**MGAL_10B045158 (Spectrin alpha) in Mytilus galloprovincialis**

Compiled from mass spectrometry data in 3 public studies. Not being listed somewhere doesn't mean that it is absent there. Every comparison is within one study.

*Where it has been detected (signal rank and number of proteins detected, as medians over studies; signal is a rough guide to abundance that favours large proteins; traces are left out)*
- gill [rank 6 of 3600 (1 study)]
- hemocytes [rank 4 of 1100 (1 study)]
- oocytes [rank 58 of 2700 (1 study)]